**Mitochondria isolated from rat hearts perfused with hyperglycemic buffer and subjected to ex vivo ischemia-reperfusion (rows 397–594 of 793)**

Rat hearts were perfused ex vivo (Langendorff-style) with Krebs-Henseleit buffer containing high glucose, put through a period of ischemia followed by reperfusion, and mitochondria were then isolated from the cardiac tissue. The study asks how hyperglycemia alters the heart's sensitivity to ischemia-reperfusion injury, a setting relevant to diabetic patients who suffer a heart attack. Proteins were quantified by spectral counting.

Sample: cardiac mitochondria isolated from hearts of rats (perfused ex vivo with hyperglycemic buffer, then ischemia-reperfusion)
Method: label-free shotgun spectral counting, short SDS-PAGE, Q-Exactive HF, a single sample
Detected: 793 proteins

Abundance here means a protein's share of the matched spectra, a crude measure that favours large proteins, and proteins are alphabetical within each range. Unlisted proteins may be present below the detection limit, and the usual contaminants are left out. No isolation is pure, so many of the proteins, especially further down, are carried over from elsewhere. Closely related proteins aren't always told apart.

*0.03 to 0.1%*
gene,usual location
Cav1,Golgi and cell membrane
Cavin2,cytoplasm and cytosol
Cbr1l2,
Cct3,cytoplasm
Crip2,
Dglucy,
Dsp,cell junction and desmosome
Gfm1,mitochondrion
Gja1,cell membrane and cell junction
Gnai2,cytoplasm and cell membrane
Lama4,
Lmna,nucleus and nucleoplasm
Mpc1,mitochondrion
Mtch2_predicted,
Mtfp1,
Mtx2,
Mylk3,cytoplasm
P02262,nucleus and chromosome
Pln,endoplasmic reticulum and sarcoplasmic reticulum membrane
Rap1a,cell membrane and cytoplasm
Rpl5,cytoplasm and nucleus
Rpl8,cytoplasm
Rps3,cytoplasm and nucleus
Rps4x,cytoplasm and nucleus
Slc8a1,cell membrane and cell projection
Tns1,
Tomm70,mitochondrion
Tuba1b,cytoplasm and cytoskeleton
Ywhae,nucleus and cytoplasm
Ywhaz,cytoplasm and melanosome

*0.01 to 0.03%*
gene name,usual location
AABR07016623.1,
Abhd11,
Acad8,
Acot13,
Actbl2,
Adsl,
Afg1l,mitochondrion
Ak3,mitochondrion
Aldh1a1,cytoplasm and cytosol
Anxa4,zymogen granule membrane
Aprt,cytoplasm
Arhgdia,cytoplasm
Atp5pf,mitochondrion
Bcam,cell membrane
Bckdk,mitochondrion
Bcl2l13,
Bzw2,cytoplasm
C1qbp,mitochondrion and nucleus
Canx,endoplasmic reticulum and mitochondrion
Cct2,cytoplasm
Cct4,cytoplasm and melanosome
Cct5,cytoplasm and cytoskeleton
Cct6a,
Cct7,
Cct8,
Cdc42,cell membrane and midbody
Cdh13,
Cfl2,
Ckap4,
Clpx,mitochondrion
Clybl,mitochondrion
Col15a1,
Coq3,mitochondrion
Cox7b,mitochondrion
Cpne3,
Cpt1a,mitochondrion
Ctnna1,
Cyb5b,mitochondrion
Cyb5r1,membrane
Ddah2,cytoplasm and mitochondrion
Dhrs4,peroxisome
Dnpep,
Dstn,
Echdc2,
Eef1a1,cytoplasm and nucleus
Eef1d,nucleus
Endog,
Ezr,apical cell membrane and cell projection
Fahd1,mitochondrion and cytoplasm
Fis1,mitochondrion and peroxisome
Fkbp3,
Flot1,cell membrane and endosome
Gbe1,
Gcdh,
Gda,
Gdi1,cytoplasm and Golgi
Ghitm,mitochondrion
Gnas,cell membrane
Gnb2,cytoplasm and perinuclear region
Grsf1,
Gys1,
H1f2,
Hccs,
Hibch,mitochondrion
Hnrnpa2b1,nucleus and cytoplasm
Hnrnpk-ps1,
Hspa12b,
Hspb2,cytoplasm and nucleus
Iqgap1,
Kpnb1,cytoplasm and nucleus
Ldhd,
Micos13,
Mrps25,mitochondrion
Mt-atp8,mitochondrion
Mt-nd1,mitochondrion
Mtx1,
Myh1,
Nampt,nucleus and cytoplasm
Nceh1,cell membrane and microsome
Ndufa11,mitochondrion
Ndufa3,
Ndufaf4,mitochondrion and membrane
Ndufb1,mitochondrion
Ndufb4l4,
Nfs1,mitochondrion and cytoplasm
Nit2,cytoplasm
Nt5e,cell membrane
Nudt8,
Oat,mitochondrion
Oxsm,
Pa2g4,cytoplasm and nucleus
Pabpc4,
Pacsin2,cytoplasm and cytoskeleton
Pdia6,endoplasmic reticulum and cell membrane
Pdpr,
Pitrm1,
Pkp2,nucleus and cell junction
Pmpca,mitochondrion
Popdc1,lateral cell membrane and cell junction
Por,endoplasmic reticulum
Ppa2,
Ppif,mitochondrion
Prdx2,cytoplasm
Prkaca,cytoplasm and cell membrane
Prkar2a,cytoplasm and cell membrane
Prodh,
Psmc5,cytoplasm and nucleus
Ptges2,
Ptgr2,cytoplasm
Ptpmt1,mitochondrion
Ptpn11,cytoplasm
Q6LED0,nucleus and chromosome
Q7TMZ9,
Q7TQ88,
Rab14,recycling endosome and early endosome membrane
Rab1A,Golgi and endoplasmic reticulum
Rab2a,endoplasmic reticulum and melanosome
Rac1,cell membrane and melanosome
Rack1,cell membrane and cytoplasm
Rala,cell membrane and cleavage furrow
rCG_57450,
Rmdn1,cytoplasm and cytoskeleton
Rpl10a,cytoplasm
Rpl11,nucleus and nucleolus
Rpl12,cytoplasm
Rpl18,cytoplasm and cytosol
Rpl23a,cytoplasm and nucleus
Rpl29,cytoplasm
Rpl3l,
Rpl6,cytoplasm and cytosol
Rpl7a,cytoplasm
Rplp0,nucleus and cytoplasm
Rps17,cytoplasm and nucleus
Rps18,cytoplasm
Rps19,cytoplasm and nucleus
Rps5,cytoplasm and nucleus
Rps6,cytoplasm and nucleus
Rps8,cytoplasm and membrane
Rps9,cytoplasm and nucleus
Rras2,
Rtn4ip1,
Sdhd,mitochondrion
Septin11,cytoplasm and cytoskeleton
Serbp1,cytoplasm and nucleus
Sgcb,
Sirt5,mitochondrion and cytoplasm
Slc25a22,mitochondrion
Slc25a42,mitochondrion
Slc2a4,cell membrane and endomembrane system
Smyd1,
Sorbs2,cytoplasm and perinuclear region
Speg,nucleus
Spg7,mitochondrion
St13,cytoplasm
Stoml2,cell membrane and mitochondrion
Synj2bp,mitochondrion
Tcp1,cytoplasm and cytosol
Tkt,
Tmem126a,mitochondrion
Tmem38a,sarcoplasmic reticulum membrane and nucleus
Tomm22,mitochondrion
Tpt1,cytoplasm
Tsfm,mitochondrion
Tst,mitochondrion
Tubb2a,cytoplasm and cytoskeleton
Txnrd2,mitochondrion
Vapa,endoplasmic reticulum and cell membrane
Vps35,